== Whole-cell proteome of Saccharomyces cerevisiae carrying a wild-type SUP35 allele after plasmid shuffling (1 to 478 of 2392) ==

SUP35 encodes eRF3, one of the two essential translation termination factors in budding yeast. In this strain the chromosomal SUP35 copy is deleted, and a plasmid carrying the wild-type allele was swapped in by plasmid shuffling with 5-FOA counter-selection. These cells are the control for a strain that instead carries the sup35-218 nonsense allele. Total protein was extracted from cultured cells and digested with trypsin for label-free mass spectrometry.

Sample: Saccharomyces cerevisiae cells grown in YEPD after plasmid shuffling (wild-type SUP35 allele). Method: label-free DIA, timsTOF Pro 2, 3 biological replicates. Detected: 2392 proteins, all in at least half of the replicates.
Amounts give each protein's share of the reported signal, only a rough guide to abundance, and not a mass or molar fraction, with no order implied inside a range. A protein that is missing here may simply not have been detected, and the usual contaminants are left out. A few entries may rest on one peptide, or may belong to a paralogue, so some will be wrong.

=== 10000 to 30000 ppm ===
symbol	protein name
ENO1	Enolase 1
ENO2	Enolase 2
FBA1	Fructose-bisphosphate aldolase
MET6	5-methyltetrahydropteroyltriglutamate--homocysteine methyltransferase
PDC1	Pyruvate decarboxylase isozyme 1
PGK1	Phosphoglycerate kinase
RPL10	Large ribosomal subunit protein uL16

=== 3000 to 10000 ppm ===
gene	protein
ACB1	Acyl-CoA-binding protein
ACC1	Acetyl-CoA carboxylase
ACO1	Aconitate hydratase, mitochondrial
ADH1	Alcohol dehydrogenase 1
AHP1	Peroxiredoxin AHP1
ARG1	Argininosuccinate synthase
ASC1	Small ribosomal subunit protein RACK1
CDC19	Pyruvate kinase 1
COF1	Cofilin
CPA2	Carbamoyl phosphate synthase arginine-specific large chain
CPR1	Peptidyl-prolyl cis-trans isomerase
CYS3	Cystathionine gamma-lyase
EFT1	Elongation factor 2
FAS2	Fatty acid synthase subunit alpha
GPM1	Phosphoglycerate mutase 1
GPP1	Glycerol-1-phosphate phosphohydrolase 1
HXK2	Hexokinase-2
HYP2	Eukaryotic translation initiation factor 5A-1
ILV5	Ketol-acid reductoisomerase, mitochondrial
KRS1	Lysine--tRNA ligase, cytoplasmic
MET17	Homocysteine/cysteine synthase
PGI1	Glucose-6-phosphate isomerase
RPL5	Large ribosomal subunit protein uL18
RPP0	Large ribosomal subunit protein uL10
RPS2	Small ribosomal subunit protein uS5
RPS3	Small ribosomal subunit protein uS3
RPS5	Small ribosomal subunit protein uS7
RPS7A	Small ribosomal subunit protein eS7A
SAH1	Adenosylhomocysteinase
SHM2	Serine hydroxymethyltransferase, cytosolic
SOD1	Superoxide dismutase [Cu-Zn]
TDH3	Glyceraldehyde-3-phosphate dehydrogenase 3
TEF1	Elongation factor 1-alpha
TPI1	Triosephosphate isomerase
TSA1	Peroxiredoxin TSA1
VMA1	V-type proton ATPase catalytic subunit A
YEF3	Elongation factor 3A

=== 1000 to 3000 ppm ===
gene name	description
AAT2	Aspartate aminotransferase, cytoplasmic
ACS2	Acetyl-coenzyme A synthetase 2
ACT1	Actin
ADE12	
ADE13	Adenylosuccinate lyase
ADE17	Bifunctional purine biosynthesis protein ADE17
ADE2	Phosphoribosylaminoimidazole carboxylase
ADE3	C-1-tetrahydrofolate synthase, cytoplasmic
ADE57	Bifunctional purine biosynthetic protein ADE5,7
ADE6	Phosphoribosylformylglycinamidine synthase
ADK1	
ADO1	Adenosine kinase
ALA1	Alanine--tRNA ligase, mitochondrial
ALD5	
ALD6	Magnesium-activated aldehyde dehydrogenase, cytosolic
ARC1	tRNA-aminoacylation cofactor ARC1
ARG3	Ornithine carbamoyltransferase
ARG4	Argininosuccinate lyase
ARG5,6	Protein ARG5,6, mitochondrial
ARG8	Acetylornithine aminotransferase, mitochondrial
ARO4	Phospho-2-dehydro-3-deoxyheptonate aldolase, tyrosine-inhibited
ARO8	Aromatic/aminoadipate aminotransferase 1
ARO9	Aromatic amino acid aminotransferase 2
ASN1	Asparagine synthetase [glutamine-hydrolyzing] 1
ASN2	Asparagine synthetase [glutamine-hydrolyzing] 2
ATP1	ATP synthase subunit alpha, mitochondrial
ATP2	ATP synthase subunit beta, mitochondrial
BAT1	Branched-chain-amino-acid aminotransferase, mitochondrial
BMH2	Protein BMH2
CDC60	Leucine--tRNA ligase, cytoplasmic
CIT1	Citrate synthase, mitochondrial
CYS4	Cystathionine beta-synthase
DED81	Asparagine--tRNA ligase, cytoplasmic
DLD3	D-2-hydroxyglutarate--pyruvate transhydrogenase DLD3
DPS1	Aspartate--tRNA ligase, cytoplasmic
ECM33	
EFB1	Elongation factor 1-beta
ERG13	Hydroxymethylglutaryl-CoA synthase
ERG20	Farnesyl pyrophosphate synthase
ERG6	Sterol 24-C-methyltransferase ERG6
FAS1	Fatty acid synthase subunit beta
FPR1	FK506-binding protein 1
FRS1	Phenylalanine--tRNA ligase beta subunit
FUR1	Uracil phosphoribosyltransferase
GFA1	Glutamine--fructose-6-phosphate aminotransferase [isomerizing]
GLK1	Glucokinase-1
GLN1	Glutamine synthetase
GLY1	Low specificity L-threonine aldolase
GND1	6-phosphogluconate dehydrogenase, decarboxylating 1
GPD1	Glycerol-3-phosphate dehydrogenase [NAD(+)] 1
GRS1	Glycine--tRNA ligase 1, mitochondrial
GUA1	GMP synthase [glutamine-hydrolyzing]
GUS1	Glutamate--tRNA ligase, cytoplasmic
HIS1	ATP phosphoribosyltransferase
HIS4	Histidine biosynthesis trifunctional protein
HIS7	Imidazole glycerol phosphate synthase hisHF
HOM2	Aspartate-semialdehyde dehydrogenase
HOM3	Aspartokinase
HOM6	Homoserine dehydrogenase
HPT1	Hypoxanthine-guanine phosphoribosyltransferase
HRI1	
HSC82	ATP-dependent molecular chaperone HSC82
HSP10	10 kDa heat shock protein, mitochondrial
HSP60	Heat shock protein 60, mitochondrial
HTS1	Histidine--tRNA ligase, mitochondrial
IDP1	Isocitrate dehydrogenase [NADP], mitochondrial
ILS1	Isoleucine--tRNA ligase, cytoplasmic
ILV2	Acetolactate synthase catalytic subunit, mitochondrial
ILV3	Dihydroxy-acid dehydratase, mitochondrial
IPP1	Inorganic pyrophosphatase
KGD2	Dihydrolipoyllysine-residue succinyltransferase component of 2-oxoglutarate dehydrogenase complex, mitochondrial
LAP3	
LEU2	3-isopropylmalate dehydrogenase
LEU4	2-isopropylmalate synthase
LIA1	Deoxyhypusine hydroxylase
LYS1	Saccharopine dehydrogenase [NAD(+), L-lysine-forming]
MCR1	
MMF1	Protein MMF1, mitochondrial
OLA1	Obg-like ATPase 1
PDI1	Protein disulfide-isomerase
PET9	ADP,ATP carrier protein 2
PFK1	ATP-dependent 6-phosphofructokinase subunit alpha
PFK2	ATP-dependent 6-phosphofructokinase subunit beta
PIL1	Sphingolipid long chain base-responsive protein PIL1
PRE10	Probable proteasome subunit alpha type-7
PSA1	Mannose-1-phosphate guanyltransferase
QCR2	Cytochrome b-c1 complex subunit 2, mitochondrial
QNS1	Glutamine-dependent NAD(+) synthetase
RIB3	3,4-dihydroxy-2-butanone 4-phosphate synthase
RNR2	Ribonucleoside-diphosphate reductase small chain 1
RNR4	Ribonucleoside-diphosphate reductase small chain 2
RPL14B	Large ribosomal subunit protein eL14B
RPL15A	Large ribosomal subunit protein eL15A
RPL16B	Large ribosomal subunit protein uL13B
RPL17A	Large ribosomal subunit protein uL22A
RPL17B	Large ribosomal subunit protein uL22B
RPL25	Large ribosomal subunit protein uL23
RPL28	Large ribosomal subunit protein uL15
RPL29	Large ribosomal subunit protein eL29
RPL3	Large ribosomal subunit protein uL3
RPL31A	Large ribosomal subunit protein eL31A
RPL32	Large ribosomal subunit protein eL32
RPL33A	Large ribosomal subunit protein eL33A
RPL38	Large ribosomal subunit protein eL38
RPL4A	Large ribosomal subunit protein uL4A
RPL4B	Large ribosomal subunit protein uL4B
RPL8B	Large ribosomal subunit protein eL8B
RPP1A	Large ribosomal subunit protein P1A
RPP2A	Large ribosomal subunit protein P2A
RPP2B	Large ribosomal subunit protein P2B
RPS12	Small ribosomal subunit protein eS12
RPS13	Small ribosomal subunit protein uS15
RPS15	Small ribosomal subunit protein uS19
RPS21A	Small ribosomal subunit protein eS21A
RPS21B	Small ribosomal subunit protein eS21B
RPS29A	Small ribosomal subunit protein uS14A
RPS7B	Small ribosomal subunit protein eS7B
SAC6	Fimbrin
SAM1	S-adenosylmethionine synthase 1
SAM2	S-adenosylmethionine synthase 2
SEC53	Phosphomannomutase
SES1	Serine--tRNA ligase, cytoplasmic
SSC1	
SSE1	Heat shock protein homolog SSE1
STM1	Suppressor protein STM1
TAL1	Transaldolase
TDH1	Glyceraldehyde-3-phosphate dehydrogenase 1
TDH2	Glyceraldehyde-3-phosphate dehydrogenase 2
TEF4	Elongation factor 1-gamma 2
THR4	Threonine synthase
THS1	Threonine--tRNA ligase, cytoplasmic
TIF1	
TKL1	Transketolase 1
TMA19	Translationally-controlled tumor protein homolog
TRP5	Tryptophan synthase
TUB2	Tubulin beta chain
TUF1	Elongation factor Tu, mitochondrial
UBA1	Ubiquitin-activating enzyme E1 1
UGP1	UTP--glucose-1-phosphate uridylyltransferase
URA2	Multifunctional protein URA2
VAS1	Valine--tRNA ligase, mitochondrial
VMA2	V-type proton ATPase subunit B
VPS1	Vacuolar protein sorting-associated protein 1
WTM1	Transcriptional modulator WTM1
YBR137W	UPF0303 protein YBR137W
YDL124W	NADPH-dependent alpha-keto amide reductase
YDR341C	Arginine--tRNA ligase, cytoplasmic
YLR179C	Uncharacterized protein YLR179C
YMR099C	Glucose-6-phosphate 1-epimerase
YMR226C	NADP-dependent 3-hydroxy acid dehydrogenase
YNL134C	Uncharacterized protein YNL134C
ZPR1	Zinc finger chaperone ZPR1
ZRT3	Zinc-regulated transporter 3
ZWF1	Glucose-6-phosphate 1-dehydrogenase

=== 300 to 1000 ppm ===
gene name	name
ACH1	Acetyl-CoA hydrolase
ADE16	Bifunctional purine biosynthesis protein ADE16
ALD4	Potassium-activated aldehyde dehydrogenase, mitochondrial
AMD1	AMP deaminase
APA1	Protein APA1
APE1	Vacuolar aminopeptidase 1
APE2	Aminopeptidase 2, mitochondrial
APT1	Adenine phosphoribosyltransferase 1
APT2	Adenine phosphoribosyltransferase 2
ARA1	D-arabinose dehydrogenase [NAD(P)+] heavy chain
ARC15	Actin-related protein 2/3 complex subunit 5
ARC18	Actin-related protein 2/3 complex subunit 3
ARC35	Actin-related protein 2/3 complex subunit 2
ARG7	
ARI1	NADPH-dependent aldehyde reductase ARI1
ARO1	
ARO10	Transaminated amino acid decarboxylase
ARO2	Chorismate synthase ARO2
ARO3	Phospho-2-dehydro-3-deoxyheptonate aldolase, phenylalanine-inhibited
ARP2	Actin-related protein 2
ARP3	Actin-related protein 3
ATP18	ATP synthase subunit J, mitochondrial
ATP3	ATP synthase subunit gamma, mitochondrial
BCH1	Protein BCH1
BEM4	GTPase-GDP dissociation stimulator BEM4
BFR1	Nuclear segregation protein BFR1
CAM1	Elongation factor 1-gamma 1
CCP1	Cytochrome c peroxidase, mitochondrial
CCT2	T-complex protein 1 subunit beta
CCT4	T-complex protein 1 subunit delta
CCT5	T-complex protein 1 subunit epsilon
CCT7	T-complex protein 1 subunit eta
CCT8	T-complex protein 1 subunit theta
CDC33	Eukaryotic translation initiation factor 4E
CDC48	Cell division control protein 48
CHC1	Clathrin heavy chain
CIR1	Probable electron transfer flavoprotein subunit beta
CIT2	Citrate synthase, peroxisomal
CKB1	Casein kinase II subunit beta
CMC1	
COR1	Cytochrome b-c1 complex subunit 1, mitochondrial
COX6	Cytochrome c oxidase subunit 6, mitochondrial
CPA1	Carbamoyl phosphate synthase arginine-specific small chain
CPR3	Peptidyl-prolyl cis-trans isomerase C, mitochondrial
CPR5	Peptidyl-prolyl cis-trans isomerase D
CUB1	Cu(2+) suppressing and bleomycin sensitive protein 1
CYC1	Cytochrome c isoform 1
DBP2	
DLD2	D-2-hydroxyglutarate--pyruvate transhydrogenase DLD2
DNM1	Dynamin-related protein DNM1
DPM1	Dolichol-phosphate mannosyltransferase
DUG1	Cys-Gly metallodipeptidase DUG1
DYS1	Deoxyhypusine synthase
EGD1	
EHT1	Medium-chain fatty acid ethyl ester synthase/esterase 2
EMI2	Putative glucokinase-2
ENP1	Essential nuclear protein 1
ERG10	Acetyl-CoA acetyltransferase
ERG11	Lanosterol 14-alpha demethylase CYP51
ERG12	Mevalonate kinase
ERG25	C-4 methylsterol oxidase ERG25
ERG26	Sterol-4-alpha-carboxylate 3-dehydrogenase ERG26, decarboxylating
ERG3	Delta(7)-sterol 5(6)-desaturase ERG3
ERG4	Delta(24(24(1)))-sterol reductase ERG4
ERG9	Squalene synthase ERG9
ERP1	Protein ERP1
EXG1	Glucan 1,3-beta-glucosidase I/II
FAA1	Long-chain-fatty-acid--CoA ligase 1
FDC1	Ferulic acid decarboxylase 1
FKS1	1,3-beta-glucan synthase component FKS1
FMP41	Oxaloacetate tautomerase FMP41, mitochondrial
FRD1	Fumarate reductase 1
FRS2	Phenylalanine--tRNA ligase alpha subunit
FSH1	Family of serine hydrolases 1
FUM1	Fumarate hydratase, mitochondrial
GAS1	1,3-beta-glucanosyltransferase GAS1
GCV1	Aminomethyltransferase, mitochondrial
GCV2	Glycine dehydrogenase (decarboxylating), mitochondrial
GDH1	NADP-specific glutamate dehydrogenase 1
GDI1	Rab GDP-dissociation inhibitor
GET1	
GGC1	Mitochondrial GTP/GDP carrier protein 1
GIM3	Prefoldin subunit 4
GLN4	Glutamine--tRNA ligase
GLT1	Glutamate synthase [NADH]
GRE3	NADPH-dependent aldose reductase GRE3
GRX2	Glutaredoxin-2
GSC2	1,3-beta-glucan synthase component GSC2
GUK1	Guanylate kinase
HCR1	Eukaryotic translation initiation factor 3 subunit J
HEM1	5-aminolevulinate synthase, mitochondrial
HEM2	Delta-aminolevulinic acid dehydratase
HGH1	Protein HGH1
HIS3	Imidazoleglycerol-phosphate dehydratase
HIS5	Histidinol-phosphate aminotransferase
HMF1	Protein HMF1
HMG1	3-hydroxy-3-methylglutaryl-coenzyme A reductase 1
HMO1	High mobility group protein 1
HSP104	Heat shock protein 104
HSP26	Heat shock protein 26
HXK1	Hexokinase-1
HXT3	Low-affinity glucose transporter HXT3
IDH1	Isocitrate dehydrogenase [NAD] subunit 1, mitochondrial
IDH2	Isocitrate dehydrogenase [NAD] subunit 2, mitochondrial
ILV1	Threonine dehydratase, mitochondrial
ILV6	Acetolactate synthase small subunit, mitochondrial
INO1	Inositol-3-phosphate synthase
IRC24	Benzil reductase ((S)-benzoin forming) IRC24
KAP123	Importin subunit beta-4
KAR2	Endoplasmic reticulum chaperone BiP
KES1	Oxysterol-binding protein homolog 4
KGD1	2-oxoglutarate dehydrogenase, mitochondrial
LAT1	Dihydrolipoyllysine-residue acetyltransferase component of pyruvate dehydrogenase complex, mitochondrial
LEU1	3-isopropylmalate dehydratase
LEU9	2-isopropylmalate synthase 2, mitochondrial
LPD1	Dihydrolipoyl dehydrogenase, mitochondrial
LSB1	LAS seventeen-binding protein 1
LSC1	Succinate--CoA ligase [ADP-forming] subunit alpha, mitochondrial
LSP1	Sphingolipid long chain base-responsive protein LSP1
LYS12	Homoisocitrate dehydrogenase, mitochondrial
LYS9	Saccharopine dehydrogenase [NADP(+), L-glutamate-forming]
MAE1	NAD-dependent malic enzyme, mitochondrial
MAM33	Mitochondrial acidic protein MAM33
MAS1	Mitochondrial-processing peptidase subunit beta
MCD4	GPI ethanolamine phosphate transferase 1
MDH1	Malate dehydrogenase, mitochondrial
MES1	Methionine--tRNA ligase, cytoplasmic
MET10	Sulfite reductase [NADPH] flavoprotein component
MET14	Adenylyl-sulfate kinase
MET22	3'(2'),5'-bisphosphate nucleotidase
MET3	Sulfate adenylyltransferase
MET5	Sulfite reductase [NADPH] subunit beta
MIR1	Mitochondrial phosphate carrier protein
MLC1	Myosin light chain 1
MNN9	Mannan polymerase complexes subunit MNN9
MOT1	TATA-binding protein-associated factor MOT1
MRT4	Ribosome assembly factor MRT4
MSS116	ATP-dependent RNA helicase MSS116, mitochondrial
MVD1	Diphosphomevalonate decarboxylase
MXR1	Peptide methionine sulfoxide reductase
NDE1	External NADH-ubiquinone oxidoreductase 1, mitochondrial
NIT3	Omega-amidase NIT3
NMA111	
NOP56	Nucleolar protein 56
NOP58	
NPT1	Nicotinate phosphoribosyltransferase
NSP1	Nucleoporin NSP1
NTF2	Nuclear transport factor 2
NUG1	Nuclear GTP-binding protein NUG1
NUM1	Nuclear migration protein NUM1
OYE2	NADPH dehydrogenase 2
PAA1	Polyamine N-acetyltransferase 1
PAB1	Polyadenylate-binding protein, cytoplasmic and nuclear
PAN5	2-dehydropantoate 2-reductase
PBI2	
PBN1	Protein PBN1
PDA1	Pyruvate dehydrogenase E1 component subunit alpha, mitochondrial
PDB1	Pyruvate dehydrogenase E1 component subunit beta, mitochondrial
PDC5	Pyruvate decarboxylase isozyme 2
PDH1	Probable 2-methylcitrate dehydratase
PDR12	ATP-dependent permease PDR12
PDX1	Pyruvate dehydrogenase complex protein X component, mitochondrial
PDX3	Pyridoxamine 5'-phosphate oxidase
PEP4	Saccharopepsin
PET10	Protein PET10
PET123	Small ribosomal subunit protein mS26
PFY1	Profilin
PGM1	Phosphoglucomutase 1
PMI40	Mannose-6-phosphate isomerase
PNC1	Nicotinamidase
POL30	Proliferating cell nuclear antigen
POR1	Non-selective voltage-gated ion channel 1
PRD1	Saccharolysin
PRE5	Proteasome subunit alpha type-6
PRE9	Proteasome subunit alpha type-3
PRO3	Pyrroline-5-carboxylate reductase
PSE1	Importin subunit beta-3
PST2	Protoplast secreted protein 2
PYP1	Polyol phosphate phosphatase PYP1
RDI1	Rho GDP-dissociation inhibitor
RHO1	GTP-binding protein RHO1
RIB4	6,7-dimethyl-8-ribityllumazine synthase
RLI1	Translation initiation factor RLI1
RNA1	Ran GTPase-activating protein 1
RNR1	Ribonucleoside-diphosphate reductase large chain 1
RPB11	DNA-directed RNA polymerase II subunit RPB11
RPB2	DNA-directed RNA polymerase II subunit RPB2
RPL13B	Large ribosomal subunit protein eL13B
RPL16A	Large ribosomal subunit protein uL13A
RPL21A	Large ribosomal subunit protein eL21A
RPL24A	Large ribosomal subunit protein eL24A
RPL24B	Large ribosomal subunit protein eL24B
RPL26A	Large ribosomal subunit protein uL24A
RPL26B	Large ribosomal subunit protein uL24B
RPL30	Large ribosomal subunit protein eL30
RPL39	Large ribosomal subunit protein eL39
RPL6A	Large ribosomal subunit protein eL6A
RPL6B	Large ribosomal subunit protein eL6B
RPL8A	Large ribosomal subunit protein eL8A
RPN1	26S proteasome regulatory subunit RPN1
RPN13	26S proteasome regulatory subunit RPN13
RPN3	26S proteasome regulatory subunit RPN3
RPN6	26S proteasome regulatory subunit RPN6
RPN8	26S proteasome regulatory subunit RPN8
RPO21	DNA-directed RNA polymerase II subunit RPB1
RPS1B	
RPS20	Small ribosomal subunit protein uS10
RPS29B	Small ribosomal subunit protein uS14B
RPS31	Ubiquitin-ribosomal protein eS31 fusion protein
RPT1	26S proteasome regulatory subunit 7 homolog
RPT6	26S proteasome regulatory subunit 8 homolog
RTC3	Restriction of telomere capping protein 3
RTN1	Reticulon-like protein 1
SAR1	Small COPII coat GTPase SAR1
SBP1	Single-stranded nucleic acid-binding protein
SCP160	Protein SCP160
SEC23	Protein transport protein SEC23
SEC27	Coatomer subunit beta'
SEC61	Protein transport protein SEC61
SER1	Phosphoserine aminotransferase
SGM1	Protein SGM1
SHB17	Sedoheptulose 1,7-bisphosphatase
SMT3	Ubiquitin-like protein SMT3
SNZ1	Pyridoxal 5'-phosphate synthase subunit SNZ1
SOD2	Superoxide dismutase [Mn], mitochondrial
SOL3	
SRM1	Guanine nucleotide exchange factor SRM1
SRO9	RNA-binding protein SRO9
SRV2	Adenylyl cyclase-associated protein
SSA2	Heat shock protein SSA2
SSB1	Ribosome-associated molecular chaperone SSB1
SSB2	Ribosome-associated molecular chaperone SSB2
SSZ1	Ribosome-associated complex subunit SSZ1
STO1	Nuclear cap-binding protein complex subunit 1
SUB2	
TFS1	Carboxypeptidase Y inhibitor
THR1	Homoserine kinase
TIF11	Eukaryotic translation initiation factor 1A
TIF5	Eukaryotic translation initiation factor 5
TIM8	Mitochondrial import inner membrane translocase subunit TIM8
TOM22	Mitochondrial import receptor subunit TOM22
TOM40	Mitochondrial import receptor subunit TOM40
TPD3	Protein phosphatase PP2A regulatory subunit A
TPS1	Alpha,alpha-trehalose-phosphate synthase [UDP-forming] 56 kDa subunit
TRP2	Anthranilate synthase component 1
TRR1	Thioredoxin reductase 1
TRX2	Thioredoxin-2
TSC13	Very-long-chain enoyl-CoA reductase
TWF1	Twinfilin-1
TYS1	Tyrosine--tRNA ligase, cytoplasmic
UBC4	Ubiquitin-conjugating enzyme E2 4
UBC5	Ubiquitin-conjugating enzyme E2-16 kDa
UBP6	Ubiquitin carboxyl-terminal hydrolase 6
UGA1	4-aminobutyrate aminotransferase
URA1	Dihydroorotate dehydrogenase (fumarate)
URA10	Orotate phosphoribosyltransferase 2
URM1	
VMA10	V-type proton ATPase subunit G
VMA13	V-type proton ATPase subunit H
VMA3	V-type proton ATPase subunit c
VMA4	V-type proton ATPase subunit E
VMA5	V-type proton ATPase subunit C
VMA6	V-type proton ATPase subunit d
VPH1	V-type proton ATPase subunit a, vacuolar isoform
YCK1	Casein kinase I homolog 1
YDL086W	Putative carboxymethylenebutenolidase
YHR020W	Putative proline--tRNA ligase YHR020W
YIR035C	Uncharacterized oxidoreductase YIR035C
YLR413W	Cell membrane protein YLR413W
YMR178W	Uncharacterized protein YMR178W
YMR315W	Uncharacterized protein YMR315W
YNK1	Nucleoside diphosphate kinase
YNL108C	Uncharacterized protein YNL108C
YNL208W	Uncharacterized protein YNL208W
YNL247W	Cysteine--tRNA ligase
YOL114C	Putative uncharacterized protein YOL114C
YPL225W	Protein PBDC1 homolog
YPT1	GTP-binding protein YPT1
ZRT1	Zinc-regulated transporter 1
ZUO1	Zuotin

Glycolytic and fermentative enzymes dominate the top of the list, including pyruvate decarboxylase PDC1, phosphoglycerate kinase PGK1, both enolases, aldolase FBA1, pyruvate kinase CDC19 and triosephosphate isomerase. This is expected for yeast growing on glucose. Ribosomal proteins, the elongation factors TEF1, EFT1 and YEF3, and amino acid biosynthesis enzymes such as MET6, ARG1, ILV5 and CPA2 are also prominent.